# Human monocyte-derived M1 macrophages exposed to extracellular SARS-CoV-2 ORF8 for 48 hours

Blood monocytes from healthy donors were differentiated into macrophages with M-CSF. They were then driven toward the classically activated (M1) state with lipopolysaccharide and interferon-γ. The cells were exposed to recombinant SARS-CoV-2 ORF8 protein for 48 h and compared with mock-treated cells. ORF8 is a viral accessory protein that is secreted from infected cells and has been proposed to signal to immune cells, in part through the IL-17 receptor A.

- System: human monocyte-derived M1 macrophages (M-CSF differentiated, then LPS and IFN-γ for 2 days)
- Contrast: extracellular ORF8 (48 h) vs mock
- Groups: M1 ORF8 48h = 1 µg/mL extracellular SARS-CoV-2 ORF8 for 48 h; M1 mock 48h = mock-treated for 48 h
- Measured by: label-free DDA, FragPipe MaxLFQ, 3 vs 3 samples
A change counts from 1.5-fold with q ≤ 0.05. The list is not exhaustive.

Of 4196 proteins tested, 31 were higher and 29 lower in “M1 ORF8 48h” than in “M1 mock 48h”.

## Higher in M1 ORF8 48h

| gene name | accession | name | factor | same direction in |
| --- | --- | --- | --- | --- |
| MMP9 | P14780 | Matrix metalloproteinase-9 | 3.6x | 3/3 |
| HMOX1 | P09601 | Heme oxygenase 1 | 2.4x | 3/3 |
| CHI3L1 | P36222 | Chitinase-3-like protein 1 | 2.3x | 3/3 |
| FAR1 | Q8WVX9 | Fatty acyl-CoA reductase 1 | 2x | 3/3 |
| CD163 | Q86VB7 | Scavenger receptor cysteine-rich type 1 protein M130 | 2x | 3/3 |
| CYP1B1 | Q16678 | Cytochrome P450 1B1 | 2x | 3/3 |
| ME1 | P48163 | NADP-dependent malic enzyme | 2x | 3/3 |
| C1QB | P02746 | Complement C1q subcomponent subunit B | 2x | 3/3 |
| SLC1A5 | Q15758 | Neutral amino acid transporter B(0) | 1.9x | 3/3 |
| ACP5 | P13686 | Tartrate-resistant acid phosphatase type 5 | 1.8x | 3/3 |
| CHIT1 | Q13231 | Chitotriosidase-1 | 1.8x | 3/3 |
| NQO1 | P15559 | NAD(P)H dehydrogenase [quinone] 1 | 1.8x | 3/3 |
| MSR1 | P21757 | Macrophage scavenger receptor types I and II | 1.8x | 3/3 |
| APOBEC3A | P31941 | DNA dC->dU-editing enzyme APOBEC-3A | 1.8x | 3/3 |
| IFIT1 | P09914 | Antiviral innate immune response effector IFIT1 | 1.8x | 3/3 |
| EIF4A2 | Q14240 | Eukaryotic initiation factor 4A-II | 1.7x | 3/3 |
| NRP1 | O14786 | Neuropilin-1 | 1.7x | 3/3 |
| MITF | O75030 | Microphthalmia-associated transcription factor | 1.7x | 3/3 |
| FADS1 | O60427 | Acyl-CoA (8-3)-desaturase | 1.6x | 3/3 |
| EIF1 | P41567 | Eukaryotic translation initiation factor 1 | 1.6x | 3/3 |
| C1QA | P02745 | Complement C1q subcomponent subunit A | 1.6x | 3/3 |
| PLXDC2 | Q6UX71 | Plexin domain-containing protein 2 | 1.6x | 3/3 |
| METAP2 | P50579 | Methionine aminopeptidase 2 | 1.6x | 3/3 |
| PTGDS | P41222 | Prostaglandin-H2 D-isomerase | 1.6x | 3/3 |
| C1QC | P02747 | Complement C1q subcomponent subunit C | 1.6x | 3/3 |
| TXNDC9 | O14530 | Thioredoxin domain-containing protein 9 | 1.6x | 3/3 |
| PLD3 | Q8IV08 | 5'-3' exonuclease PLD3 | 1.6x | 3/3 |
| SCIN | Q9Y6U3 | Scinderin | 1.5x | 3/3 |
| PRAM1 | Q96QH2 | PML-RARA-regulated adapter molecule 1 | 1.5x | 3/3 |
| CYP51A1 | Q16850 | Lanosterol 14-alpha demethylase | 1.5x | 3/3 |
| STAT1 | P42224 | Signal transducer and activator of transcription 1-alpha/beta | 1.5x | 3/3 |

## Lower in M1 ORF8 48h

| gene | accession | protein name | factor | same direction in |
| --- | --- | --- | --- | --- |
| ORM2 | P19652 | Alpha-1-acid glycoprotein 2 | 6.5x | 2/2 |
| ORM1 | P02763 | Alpha-1-acid glycoprotein 1 | 5x | 2/2 |
| SEMA6B | Q9H3T3 | Semaphorin-6B | 3.4x | 2/2 |
| TNFAIP6 | P98066 | Tumor necrosis factor-inducible gene 6 protein | 2.9x | 3/3 |
| TSPAN3 | O60637 | Tetraspanin-3 | 2.5x | 3/3 |
| ITGB8 | P26012 | Integrin beta-8 | 2.3x | 3/3 |
| SLC39A8 | Q9C0K1 | Metal cation symporter ZIP8 | 2.2x | 3/3 |
| MCAM | P43121 | Cell surface glycoprotein MUC18 | 2x | 3/3 |
| GRAMD1A | Q96CP6 | Protein Aster-A | 1.9x | 3/3 |
| HLA-DRB1 | P01911 | HLA class II histocompatibility antigen, DRB1 beta chain | 1.9x | 2/2 |
| MCL1 | Q07820 | Induced myeloid leukemia cell differentiation protein Mcl-1 | 1.9x | 2/2 |
| B4GALT1 | P15291 | Beta-1,4-galactosyltransferase 1 | 1.8x | 3/3 |
| PLIN3 | O60664 | Perilipin-3 | 1.8x | 3/3 |
| SLC7A5 | Q01650 | Large neutral amino acids transporter small subunit 1 | 1.8x | 3/3 |
| NMES1 | Q9C002 | Normal mucosa of esophagus-specific gene 1 protein | 1.7x | 3/3 |
| SLC43A2 | Q8N370 | Large neutral amino acids transporter small subunit 4 | 1.7x | 3/3 |
| IDO1 | P14902 | Indoleamine 2,3-dioxygenase 1 | 1.7x | 3/3 |
| PLAUR | Q03405 | Urokinase plasminogen activator surface receptor | 1.7x | 3/3 |
| WDR46 | O15213 | WD repeat-containing protein 46 | 1.7x | 2/2 |
| FCGR2B | P31994 | Low affinity immunoglobulin gamma Fc region receptor II-b | 1.6x | 2/2 |
| ACOD1 | A6NK06 | Cis-aconitate decarboxylase | 1.6x | 3/3 |
| CEBPB | P17676 | CCAAT/enhancer-binding protein beta | 1.6x | 3/3 |
| MFSD8 | Q8NHS3 | Major facilitator superfamily domain-containing protein 8 | 1.6x | 2/2 |
| SRGN | P10124 | Serglycin | 1.6x | 3/3 |
| FCGR2A | P12318 | Low affinity immunoglobulin gamma Fc region receptor II-a | 1.6x | 3/3 |
| CXCL9 | Q07325 | C-X-C motif chemokine 9 | 1.6x | 3/3 |
| GPC4 | O75487 | Glypican-4 | 1.5x | 3/3 |
| GPCPD1 | Q9NPB8 | Glycerophosphocholine phosphodiesterase GPCPD1 | 1.5x | 2/2 |
| CFB | P00751 | Complement factor B | 1.5x | 3/3 |

Several proteins that LPS and interferon-γ induce in macrophages are lower after ORF8 exposure, including IDO1, CXCL9, ACOD1, TNFAIP6 and SLC7A5. Proteins typical of resting or alternatively activated macrophages are higher, such as CD163, MSR1, the C1q subunits, MMP9 and CHI3L1. Together these suggest a partial retreat from the M1 state rather than a new activation programme.